RNA polymerase II interactors in human U2OS chromatin after acute auxin-induced SPT6 degradation

SPT6 is a histone chaperone and elongation factor that binds RNA polymerase II as it transcribes. In U2OS cells whose endogenous SPT6 carries an auxin-inducible degron, 500 µM auxin for 4 h triggers its rapid degradation. HA-tagged RPB3 was pulled down from the chromatin fraction of treated and untreated cells to see which polymerase partners depend on SPT6.

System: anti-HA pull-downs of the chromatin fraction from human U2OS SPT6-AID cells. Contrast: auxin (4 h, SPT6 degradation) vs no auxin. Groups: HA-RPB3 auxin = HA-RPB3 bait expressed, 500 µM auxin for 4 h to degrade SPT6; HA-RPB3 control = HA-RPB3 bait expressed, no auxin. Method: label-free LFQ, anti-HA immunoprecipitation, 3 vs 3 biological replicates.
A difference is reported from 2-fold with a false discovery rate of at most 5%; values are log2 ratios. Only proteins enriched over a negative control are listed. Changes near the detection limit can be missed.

Of 1260 proteins compared, none was higher and 13 lower in “HA-RPB3 auxin” than in “HA-RPB3 control”.

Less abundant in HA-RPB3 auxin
Gene,Description,Log2 ratio
SUPT6H,Transcription elongation factor SPT6,-6.2
FYTTD1,UAP56-interacting factor,-2.4
YLPM1,YLP motif-containing protein 1,-1.9
CHTOP,Chromatin target of PRMT1 protein,-1.6
BUD31,Protein BUD31 homolog,-1.6
RBM22,Pre-mRNA-splicing factor RBM22,-1.6
SUGP2,SURP and G-patch domain-containing protein 2,-1.4
HNRNPM,Heterogeneous nuclear ribonucleoprotein M,-1.4
DHX9,ATP-dependent RNA helicase A,-1.2
PCF11,Pre-mRNA cleavage complex 2 protein Pcf11,-1.0

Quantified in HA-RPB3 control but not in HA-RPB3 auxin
Gene,Name,Replicates detected
KHSRP,Far upstream element-binding protein 2,3/3
ZNF830,Zinc finger protein 830,3/3
CMTR1,Cap-specific mRNA (nucleoside-2'-O-)-methyltransferase 1,3/3

SPT6 itself falls most, confirming efficient depletion. The other proteins that co-purify less with polymerase are mostly RNA-processing factors, including the cleavage/termination factor PCF11, the splicing factors RBM22 and BUD31, the export adaptors FYTTD1 and CHTOP, and the cap methyltransferase CMTR1, which fits a role for SPT6 in coupling elongation to mRNA processing and termination. No protein passed the test for increased association with polymerase after SPT6 loss.